**Kcnn2, Small conductance calcium-activated potassium channel protein 2 in Mus musculus [P58390]**

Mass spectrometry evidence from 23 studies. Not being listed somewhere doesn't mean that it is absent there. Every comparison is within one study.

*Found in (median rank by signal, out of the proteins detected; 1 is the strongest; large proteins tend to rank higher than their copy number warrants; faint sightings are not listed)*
- cerebellum | #3400 of 6700 (2 studies, 2500 to 4300)
- hippocampal neurons | #3700 of 8000 (1 study)
- hippocampus | #3400 of 6500 (7 studies, 2300 to 4500)
- thalamus | #4100 of 8800 (1 study)
- brain | #4000 of 7500 (6 studies, 3100 to 5100)
- striatum | #4000 of 7200 (2 studies, 3500 to 4500)
- cerebral cortex | #4600 of 8600 (1 study)
- kidney | #5400 of 11000 (1 study)
- liver | #5200 of 9200 (2 studies, 5200 to 5300)

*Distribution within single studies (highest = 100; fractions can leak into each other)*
- brain 100, liver 56, kidney 52
- hippocampus 100, cerebellum 97, tectum 74, frontal cortex 59, down to striatum 43

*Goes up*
- primary hepatocytes isolated from mouse liver, cultured | Lrrc58 siRNA A vs scramble siRNA | 2.4× (n=5)
- primary hepatocytes isolated from mouse liver, cultured | Lrrc58 siRNA B vs scramble siRNA | 1.6× (n=5)
- liver of male C57BL/6 mice | NPLC0393 vs no NPLC0393, both with CCl4 | 1.7× (n=3)

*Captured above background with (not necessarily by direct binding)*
- biotin-poly-dG (15-mer) pull-downs from brain lysate of 16-week-old C57BL/6J mice vs biotin-poly-dA (15-mer) pull-downs from brain lysate of 16-week-old C57BL/6J mice | poly-dG pull-down vs poly-dA pull-down | quantified only in poly-dG (n=2)
- biotinylated proteins captured from hippocampal CA1 pyramidal neurons of mice | PSD95 intrabody-TurboID vs control TurboID, wild-type mice, 1 month | 2.5× (n=4)
- biotinylated proteins captured from hippocampal CA1 pyramidal neurons of mice | PSD95 intrabody-TurboID vs control TurboID, AppNL-G-F mice, 1 month | 3.7× (n=4)
- biotinylated proteins captured from hippocampal CA1 of mice | PSD95-TurboID in stratum oriens vs control TurboID | 3.9× (n=4)
- biotinylated proteins captured from hippocampal CA1 of mice | PSD95-TurboID in stratum radiatum vs control TurboID | 3× (n=4)

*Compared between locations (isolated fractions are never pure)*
- Mus musculus | cerebellum vs frontal cortex | 1.6× higher (n=8)
- Mus musculus | kidney vs brain | 2× lower (n=2)
- Mus musculus | liver vs brain | 1.8× lower (n=2)

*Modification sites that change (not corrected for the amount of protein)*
- S152 phosphorylation (P58390): cultured hippocampal neurons from mouse embryos (DIV21) | high KCl (56 mM, 5 min) vs low KCl (5.6 mM, 5 min) | 1.8× lower (n=4)